Title: yydI, Probable peptide export ATP-binding protein YydI, Bacillus subtilis

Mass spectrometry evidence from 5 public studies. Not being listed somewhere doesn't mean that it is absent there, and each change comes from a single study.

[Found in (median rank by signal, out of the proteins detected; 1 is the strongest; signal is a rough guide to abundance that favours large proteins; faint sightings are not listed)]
spores: #660 of 1300 (1 study)
pellicle biofilm: #1000 of 2500 (1 study)
cultured cells: #820 of 1500 (2 studies, 770 to 870)

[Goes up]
pellicle biofilm of Bacillus subtilis NCIB 3610 | 20 h vs 8 h of biofilm growth | 2.2x (n=3)
pellicle biofilm of Bacillus subtilis NCIB 3610 | 32 h vs 8 h of biofilm growth | 2.3x (n=3)

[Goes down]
Bacillus subtilis PY79 wild-type cells | 3% ethanol (60 min) vs untreated | quantified only in WT untreated (n=3)